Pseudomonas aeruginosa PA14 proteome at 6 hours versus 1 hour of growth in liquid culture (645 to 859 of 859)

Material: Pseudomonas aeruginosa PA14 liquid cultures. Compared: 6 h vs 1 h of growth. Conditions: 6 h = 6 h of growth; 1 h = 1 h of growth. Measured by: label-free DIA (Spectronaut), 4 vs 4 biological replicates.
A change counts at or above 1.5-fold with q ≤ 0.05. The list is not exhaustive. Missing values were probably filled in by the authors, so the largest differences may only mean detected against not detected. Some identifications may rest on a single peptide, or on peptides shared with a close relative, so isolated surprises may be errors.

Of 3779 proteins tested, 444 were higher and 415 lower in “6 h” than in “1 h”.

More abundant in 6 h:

| id | protein name | factor | same direction in | q |
| --- | --- | --- | --- | --- |
| PA14_39440 | Cytochrome c domain-containing protein | 1.7-fold | 4/4 | 0.002 |
| PA14_53040 | C-type lysozyme inhibitor domain-containing protein | 1.7-fold | 4/4 | 0.009 |
| secB | Protein-export protein SecB | 1.7-fold | 4/4 | 0.004 |
| PA14_20740 |  | 1.7-fold | 4/4 | 0.001 |
| PA14_52990 |  | 1.7-fold | 4/4 | 0.001 |
| PA14_24370 | Alpha/beta hydrolase | 1.7-fold | 4/4 | 0.003 |
| PA14_40150 | Putative transcriptional regulator | 1.7-fold | 4/4 | 0.02 |
| PA14_44080 | START domain-containing protein | 1.7-fold | 4/4 | 0.03 |
| PA14_38040 | Putative transcriptional regulator, AraC family | 1.7-fold | 4/4 | 0.009 |
| PA14_58300 | Putative DNA-binding response regulator | 1.7-fold | 4/4 | 0.001 |
| dsbA | Thiol:disulfide interchange protein DsbA | 1.7-fold | 4/4 | 0.02 |
| PA14_70690 |  | 1.7-fold | 4/4 | 0.0005 |
| PA14_12980 | Possible membrane protein | 1.7-fold | 4/4 | 0.02 |
| PA14_44420 |  | 1.7-fold | 4/4 | 0.0002 |
| PA14_03350 | Uncharacterized protein | 1.7-fold | 4/4 | 0.0006 |
| csy1 | CRISPR-associated protein Csy1 | 1.7-fold | 4/4 | 0.001 |
| PA14_04780 | Putative oxidoreductase, GMC family | 1.7-fold | 4/4 | 0.002 |
| PA14_22470 | Putative transcriptional regulator, LysR family | 1.7-fold | 4/4 | 0.003 |
| PA14_50560 |  | 1.7-fold | 4/4 | 0.009 |
| PA14_03960 |  | 1.7-fold | 4/4 | 0.0009 |
| PA14_04010 | Transcriptional regulator | 1.7-fold | 4/4 | 0.005 |
| phnC2 | Phosphonates import ATP-binding protein PhnC 2 | 1.7-fold | 4/4 | 0.0005 |
| PA14_10700 | histidine kinase | 1.7-fold | 4/4 | 0.002 |
| PA14_68800 | Putative phosphate transport regulator | 1.7-fold | 4/4 | 0.02 |
| PA14_14270 | Putative hydrolase, isochorismatase family | 1.7-fold | 4/4 | 0.001 |
| PA14_20600 | DUF3313 domain-containing protein | 1.7-fold | 4/4 | 0.02 |
| PA14_18830 | 3-carboxy-cis,cis-muconate cycloisomerase | 1.7-fold | 4/4 | 0.02 |
| PA14_72390 |  | 1.7-fold | 4/4 | 0.0009 |
| PA14_27930 | PilZ domain-containing protein | 1.7-fold | 4/4 | 0.04 |
| PA14_55920 | Putative type II secretion system protein | 1.7-fold | 4/4 | 0.002 |
| PA14_53790 | Probable haloacid dehalogenase | 1.7-fold | 4/4 | 0.03 |
| PA14_56220 | Putative universal stress protein | 1.6-fold | 4/4 | 0.005 |
| PA14_41020 |  | 1.6-fold | 4/4 | 0.0006 |
| PA14_07030 | Putative cytochrome c | 1.6-fold | 4/4 | 0.006 |
| PA14_26990 | Terminase | 1.6-fold | 4/4 | 0.01 |
| PA14_44430 | FixH family protein | 1.6-fold | 4/4 | 0.003 |
| PA14_58375 | Probable metallopeptidase | 1.6-fold | 4/4 | 0.002 |
| PA14_72020 | Glycosyltransferase | 1.6-fold | 4/4 | 0.002 |
| PA14_71840 | Outer membrane assembly lipoprotein YfiO | 1.6-fold | 4/4 | 0.001 |
| PA14_14100 |  | 1.6-fold | 4/4 | 0.0003 |
| PA14_67650 | DUF4124 domain-containing protein | 1.6-fold | 4/4 | 0.002 |
| PA14_23630 | Putative thioesterase | 1.6-fold | 4/4 | 0.005 |
| PA14_00875 |  | 1.6-fold | 4/4 | 0.001 |
| PA14_35540 |  | 1.6-fold | 4/4 | 0.03 |
| PA14_49330 | Dienelactone hydrolase domain-containing protein | 1.6-fold | 4/4 | 0.02 |
| PA14_03190 | DUF2875 domain-containing protein | 1.6-fold | 4/4 | 0.01 |
| PA14_21010 | Putative FAD-dependent monooxygenase | 1.6-fold | 4/4 | 0.0004 |
| PA14_36000 |  | 1.6-fold | 4/4 | 0.004 |
| PA14_66890 | Polyhydroxyalkanoic acid system protein | 1.6-fold | 4/4 | 0.02 |
| PA14_44350 |  | 1.6-fold | 4/4 | 0.001 |
| PA14_41140 | Inner membrane ABC transporter permease protein YejB | 1.6-fold | 4/4 | 0.001 |
| PA14_69640 |  | 1.6-fold | 4/4 | 0.01 |
| PA14_34830 | Putative regulatory protein | 1.6-fold | 4/4 | 0.01 |
| PA14_45150 | Putative transcriptional regulator | 1.6-fold | 4/4 | 0.002 |
| PA14_59150 | Single-stranded DNA-binding protein | 1.6-fold | 4/4 | 0.01 |
| PA14_56360 | Ribbon-helix-helix domain-containing protein | 1.6-fold | 4/4 | 0.02 |
| PA14_65690 |  | 1.6-fold | 4/4 | 0.04 |
| lolA | Outer-membrane lipoprotein carrier protein | 1.6-fold | 4/4 | 0.02 |
| PA14_20200 |  | 1.6-fold | 4/4 | 0.003 |
| PA14_55980 |  | 1.6-fold | 4/4 | 0.003 |
| PA14_72430 | Putative hydrolase | 1.6-fold | 4/4 | 0.02 |
| PA14_50280 |  | 1.6-fold | 4/4 | 0.01 |
| PA14_55890 |  | 1.6-fold | 4/4 | 0.02 |
| PA14_14170 | Putative glutathione S-transferase | 1.6-fold | 4/4 | 0.003 |
| PA14_05120 | YggU family protein | 1.6-fold | 4/4 | 0.03 |
| PA14_40980 | Putative Enoyl-CoA hydratase | 1.6-fold | 4/4 | 0.0009 |
| PA14_50570 | Tetratricopeptide repeat protein | 1.6-fold | 4/4 | 0.0005 |
| PA14_31510 | Putative short-chain dehydrogenase | 1.6-fold | 4/4 | 0.003 |
| PA14_57360 |  | 1.6-fold | 4/4 | 0.01 |
| PA14_65470 | HDOD domain-containing protein | 1.6-fold | 4/4 | 0.005 |
| PA14_72660 | Putative amidase | 1.6-fold | 4/4 | 0.007 |
| PA14_68070 | Putative ABC transporter, periplasmic amino acid-binding protein | 1.6-fold | 4/4 | 0.007 |
| PA14_64440 | Oxaloacetate decarboxylase | 1.6-fold | 4/4 | 0.0002 |
| PA14_40440 | Putative transcriptional regulator, LysR family | 1.6-fold | 4/4 | 0.005 |
| argB | Acetylglutamate kinase | 1.6-fold | 4/4 | 0.01 |
| PA14_11310 | Putative ABC transporter, ATP-binding protein | 1.6-fold | 4/4 | 0.004 |
| PA14_03580 | Putative putative transcriptional regulator | 1.6-fold | 4/4 | 0.02 |
| PA14_68300 |  | 1.6-fold | 4/4 | 0.01 |
| PA14_48660 | Putative membrane protein | 1.6-fold | 4/4 | 0.03 |
| PA14_28820 | Tellurite resistance protein TerB | 1.6-fold | 4/4 | 0.002 |
| PA14_09470 |  | 1.6-fold | 4/4 | 0.04 |
| PA14_09500 |  | 1.6-fold | 4/4 | 0.003 |
| PA14_13990 | Putative amino acid ABC transporter | 1.6-fold | 4/4 | 0.007 |
| PA14_03610 |  | 1.6-fold | 4/4 | 0.03 |
| PA14_46960 |  | 1.6-fold | 4/4 | 0.001 |
| PA14_10730 | Pyrimidine/purine nucleotide 5'-monophosphate nucleosidase | 1.6-fold | 4/4 | 0.003 |
| PA14_56250 | Putative enoyl-CoA hydratase/isomerase | 1.6-fold | 4/4 | 0.006 |
| PA14_66640 |  | 1.6-fold | 4/4 | 0.006 |
| PA14_02090 | Putative transcriptional regulator, TetR family | 1.5-fold | 4/4 | 0.001 |
| PA14_06010 | DUF2780 domain-containing protein | 1.5-fold | 4/4 | 0.03 |
| PA14_17580 | Xylulose 5-phosphate/Fructose 6-phosphate phosphoketolase N-terminal domain-containing protein | 1.5-fold | 4/4 | 0.0006 |
| PA14_32610 |  | 1.5-fold | 4/4 | 0.01 |
| PA14_09660 | Putative AMP-binding enzyme | 1.5-fold | 4/4 | 0.005 |
| PA14_58270 | DUF2138 domain-containing protein | 1.5-fold | 4/4 | 0.0008 |
| PA14_31530 | Putative acyl-CoA thiolase | 1.5-fold | 4/4 | 0.02 |
| PA14_57540 | Putative cytochrome c1 | 1.5-fold | 4/4 | 0.003 |
| PA14_13780 |  | 1.5-fold | 4/4 | 0.0006 |
| PA14_68640 | Retropepsin-like aspartic endopeptidase domain-containing protein | 1.5-fold | 4/4 | 0.0007 |
| PA14_41170 |  | 1.5-fold | 4/4 | 0.04 |
| PA14_49540 | ATP-grasp domain-containing protein | 1.5-fold | 4/4 | 0.03 |
| PA14_70050 | DUF1318 domain-containing protein | 1.5-fold | 4/4 | 0.02 |
| PA14_40030 | Putative enzyme | 1.5-fold | 4/4 | 0.003 |
| PA14_16390 | Putative glucose-methanol-choline oxidoreductase | 1.5-fold | 4/4 | 0.007 |
| PA14_72770 | DUF3301 domain-containing protein | 1.5-fold | 4/4 | 0.03 |
| PA14_60770 | Putative outer membrane protein | 1.5-fold | 4/4 | 0.03 |
| PA14_63360 | Putative peroxiredoxin | 1.5-fold | 4/4 | 0.02 |
| PA14_01010 | Type VI secretion system contractile sheath small subunit | 1.5-fold | 4/4 | 0.003 |
| PA14_24100 |  | 1.5-fold | 4/4 | 0.01 |
| PA14_22990 |  | 1.5-fold | 4/4 | 0.005 |
| PA14_22080 | Possible resolvase | 1.5-fold | 4/4 | 0.009 |
| PA14_16590 | TIGR00266 family protein | 1.5-fold | 4/4 | 0.006 |
| PA14_53950 |  | 1.5-fold | 4/4 | 0.0005 |
| PA14_70670 |  | 1.5-fold | 4/4 | 0.02 |
| PA14_38550 |  | 1.5-fold | 4/4 | 0.01 |
| PA14_04070 | DUF523 domain-containing protein | 1.5-fold | 4/4 | 0.007 |
| PA14_29020 |  | 1.5-fold | 4/4 | 0.001 |
| PA14_06990 | Putative exported protein | 1.5-fold | 4/4 | 0.0009 |
| PA14_39390 | Ribosomal protein S6 modification enzyme | 1.5-fold | 4/4 | 0.005 |
| selA | L-seryl-tRNA(Sec) selenium transferase | 1.5-fold | 4/4 | 0.004 |
| PA14_13090 | Probable 3-ketoacyl-CoA thiolase | 1.5-fold | 4/4 | 0.0005 |
| PA14_53980 | 2-methylaconitate cis-trans isomerase PrpF | 1.5-fold | 4/4 | 0.002 |
| PA14_60920 | Putative cobalamin synthesis protein/P47K family protein | 1.5-fold | 4/4 | 0.002 |

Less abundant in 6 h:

| id | accession | name | factor | same direction in | q |
| --- | --- | --- | --- | --- | --- |
| PA14_57690 | PA14_57690 | Z-ring associated protein G | 1.6-fold | 4/4 | 0.0004 |
| PA14_07890 | PA14_07890 | Putative permease of ABC transporter | 1.6-fold | 4/4 | 0.04 |
| PA14_04680 | PA14_04680 | Putative phosphate acyltransferase | 1.6-fold | 4/4 | 0.04 |
| PA14_56690 | PA14_56690 |  | 1.6-fold | 4/4 | 0.02 |
| PA14_30100 | PA14_30100 | JmjC domain-containing protein | 1.6-fold | 4/4 | 0.0002 |
| accD | Q02PS5 | Acetyl-coenzyme A carboxylase carboxyl transferase subunit beta | 1.6-fold | 4/4 | 0.001 |
| PA14_62770 | PA14_62770 |  | 1.6-fold | 4/4 | 9e-05 |
| PA14_51810 | Q02IC6 | Probable transcriptional regulatory protein PA14_51810 | 1.6-fold | 4/4 | 0.002 |
| cmoB | Q02HS6 | tRNA U34 carboxymethyltransferase | 1.6-fold | 4/4 | 0.0005 |
| PA14_25130 | PA14_25130 | PasA protein | 1.6-fold | 4/4 | 0.004 |
| PA14_58150 | PA14_58150 |  | 1.6-fold | 4/4 | 0.0001 |
| PA14_19900 | PA14_19900 | Pyruvate dehydrogenase E1 component subunit alpha | 1.6-fold | 4/4 | 0.006 |
| PA14_16950 | PA14_16950 |  | 1.6-fold | 4/4 | 0.001 |
| PA14_58730 | PA14_58730 |  | 1.6-fold | 4/4 | 0.01 |
| dnaK | Q02FR1 | Chaperone protein DnaK | 1.6-fold | 4/4 | 0.0001 |
| PA14_11340 | PA14_11340 |  | 1.6-fold | 4/4 | 0.005 |
| dnaJ | Q02FR2 | Chaperone protein DnaJ | 1.6-fold | 4/4 | 0.0001 |
| PA14_47210 | PA14_47210 |  | 1.6-fold | 4/4 | 0.009 |
| PA14_22780 | PA14_22780 |  | 1.6-fold | 4/4 | 0.003 |
| PA14_15350 | PA14_15350 | Putative integrase | 1.6-fold | 4/4 | 0.0006 |
| PA14_12990 | PA14_12990 | Probable choline transporter | 1.6-fold | 4/4 | 0.04 |
| PA14_62680 | PA14_62680 | CsbD-like domain-containing protein | 1.6-fold | 4/4 | 0.03 |
| PA14_61130 | PA14_61130 | Putative cytochrome c | 1.6-fold | 4/4 | 0.0008 |
| accA | Q02RB1 | Acetyl-coenzyme A carboxylase carboxyl transferase subunit alpha | 1.6-fold | 4/4 | 0.0003 |
| PA14_25560 | PA14_25560 |  | 1.6-fold | 4/4 | 0.0001 |
| PA14_42020 | PA14_42020 |  | 1.6-fold | 4/4 | 0.002 |
| PA14_53160 | PA14_53160 | DSBA-like thioredoxin domain-containing protein | 1.6-fold | 4/4 | 0.0005 |
| infB | Q02FS8 | Translation initiation factor IF-2 | 1.6-fold | 4/4 | 0.0001 |
| PA14_29690 | PA14_29690 | Patatin-like phospholipase family protein | 1.6-fold | 4/4 | 0.01 |
| PA14_70920 | PA14_70920 | Putative major facilitator family transporter | 1.6-fold | 4/4 | 0.04 |
| pth | Q02G02 | Peptidyl-tRNA hydrolase | 1.6-fold | 4/4 | 0.004 |
| PA14_61460 | PA14_61460 |  | 1.6-fold | 4/4 | 0.0004 |
| PA14_57250 | PA14_57250 | DUF721 domain-containing protein | 1.6-fold | 4/4 | 0.01 |
| PA14_01720 | PA14_01720 |  | 1.6-fold | 4/4 | 0.004 |
| tmk | Q02PC5 | Thymidylate kinase | 1.6-fold | 4/4 | 0.001 |
| dapB | Q02FR3 | 4-hydroxy-tetrahydrodipicolinate reductase | 1.6-fold | 4/4 | 0.003 |
| tuf1 | Q02T82 | Elongation factor Tu | 1.6-fold | 4/4 | 0.0002 |
| PA14_01490 | PA14_01490 | Putative hemolysin | 1.6-fold | 4/4 | 0.01 |
| PA14_24880 | PA14_24880 | Putative lipoprotein | 1.6-fold | 4/4 | 0.01 |
| PA14_66310 | PA14_66310 |  | 1.6-fold | 4/4 | 9e-05 |
| PA14_42310 | PA14_42310 |  | 1.6-fold | 4/4 | 0.006 |
| PA14_13560 | PA14_13560 | Putative fusaric acid resistance protein | 1.6-fold | 4/4 | 0.01 |
| hslO | Q02EH1 | 33 kDa chaperonin | 1.6-fold | 4/4 | 0.0004 |
| PA14_52580 | PA14_52580 |  | 1.6-fold | 4/4 | 0.0002 |
| mnmE | Q02DE1 | tRNA modification GTPase MnmE | 1.6-fold | 4/4 | 0.0005 |
| PA14_57960 | PA14_57960 |  | 1.6-fold | 4/4 | 0.001 |
| PA14_49930 | PA14_49930 | S1 motif domain-containing protein | 1.6-fold | 4/4 | 0.004 |
| PA14_63100 | PA14_63100 | D-lactate dehydrogenase (cytochrome) | 1.6-fold | 4/4 | 0.0003 |
| PA14_32540 | PA14_32540 | Cytochrome c domain-containing protein | 1.6-fold | 4/4 | 0.004 |
| purH | Q02FG6 | Bifunctional purine biosynthesis protein PurH | 1.6-fold | 4/4 | 0.001 |
| PA14_21440 | PA14_21440 | Putative HIT family protein | 1.6-fold | 4/4 | 0.001 |
| PA14_16550 | PA14_16550 | Putative transcriptional regulator, TetR family | 1.6-fold | 4/4 | 0.007 |
| argG | Q02QZ6 | Argininosuccinate synthase | 1.6-fold | 4/4 | 0.0002 |
| PA14_40110 | PA14_40110 | Secreted protein | 1.6-fold | 4/4 | 0.04 |
| PA14_42320 | PA14_42320 |  | 1.6-fold | 4/4 | 0.01 |
| PA14_65080 | PA14_65080 |  | 1.6-fold | 4/4 | 0.002 |
| PA14_70850 | PA14_70850 |  | 1.6-fold | 4/4 | 0.01 |
| PA14_52050 | PA14_52050 |  | 1.6-fold | 4/4 | 0.008 |
| PA14_49410 | PA14_49410 | Probable cold-shock protein | 1.5-fold | 4/4 | 0.003 |
| PA14_40710 | PA14_40710 | DUF1883 domain-containing protein | 1.5-fold | 4/4 | 0.02 |
| PA14_63080 | PA14_63080 |  | 1.5-fold | 4/4 | 0.007 |
| PA14_32400 | PA14_32400 |  | 1.5-fold | 4/4 | 0.005 |
| PA14_41080 | PA14_41080 | Hydroxyacylglutathione hydrolase | 1.5-fold | 4/4 | 0.03 |
| PA14_44650 | PA14_44650 | Uncharacterized protein | 1.5-fold | 4/4 | 0.004 |
| bioD | Q02TR2 | ATP-dependent dethiobiotin synthetase BioD | 1.5-fold | 4/4 | 0.004 |
| PA14_23500 | PA14_23500 |  | 1.5-fold | 4/4 | 0.0002 |
| atpD | Q02DF4 | ATP synthase subunit beta | 1.5-fold | 4/4 | 0.0004 |
| PA14_58130 | PA14_58130 |  | 1.5-fold | 4/4 | 0.003 |
| PA14_23110 | PA14_23110 |  | 1.5-fold | 4/4 | 0.0009 |
| lysS | Q02RH2 | Lysine--tRNA ligase | 1.5-fold | 4/4 | 0.0002 |
| PA14_67020 | PA14_67020 | Uncharacterized protein | 1.5-fold | 4/4 | 0.02 |
| lepA | Q02HR9 | Elongation factor 4 | 1.5-fold | 4/4 | 0.0003 |
| PA14_42670 | PA14_42670 | Putative membrane protein | 1.5-fold | 4/4 | 0.0003 |
| PA14_15310 | PA14_15310 |  | 1.5-fold | 4/4 | 0.0002 |
| PA14_25040 | PA14_25040 | Universal stress protein | 1.5-fold | 4/4 | 0.002 |
| PA14_48770 | PA14_48770 | Putative transcriptional regulator | 1.5-fold | 4/4 | 0.002 |
| adk | Q02RF8 | Adenylate kinase | 1.5-fold | 4/4 | 0.0005 |
| PA14_26190 | PA14_26190 | Alpha/beta hydrolase | 1.5-fold | 4/4 | 0.01 |
| PA14_68360 | PA14_68360 | Putative beta-ketoacyl synthase | 1.5-fold | 4/4 | 0.0007 |
| cmoA | Q02HS7 | Carboxy-S-adenosyl-L-methionine synthase | 1.5-fold | 4/4 | 0.004 |
| PA14_42220 | PA14_42220 | cyclic-guanylate-specific phosphodiesterase | 1.5-fold | 4/4 | 0.01 |
| tig | Q02KU3 | Trigger factor | 1.5-fold | 4/4 | 0.0005 |
| PA14_41640 | Q02KR3 | Putative 4-hydroxy-4-methyl-2-oxoglutarate aldolase | 1.5-fold | 4/4 | 0.002 |
| PA14_24665 | PA14_24665 | THUMP domain-containing protein | 1.5-fold | 4/4 | 0.01 |
| PA14_04300 | PA14_04300 | DUF1508 domain-containing protein | 1.5-fold | 4/4 | 0.007 |
| PA14_58720 | PA14_58720 | Pilus assembly protein | 1.5-fold | 4/4 | 0.007 |
| PA14_42360 | PA14_42360 |  | 1.5-fold | 4/4 | 0.002 |
| PA14_10570 | PA14_10570 |  | 1.5-fold | 4/4 | 0.002 |
| amiE | Q02QK0 | Aliphatic amidase | 1.5-fold | 4/4 | 0.009 |
| PA14_51840 | PA14_51840 | Probable cold-shock protein | 1.5-fold | 4/4 | 0.003 |
| PA14_41220 | PA14_41220 |  | 1.5-fold | 4/4 | 0.0004 |
| PA14_57850 | PA14_57850 | Mce/MlaD domain-containing protein | 1.5-fold | 4/4 | 0.009 |
| PA14_51270 | PA14_51270 |  | 1.5-fold | 4/4 | 0.003 |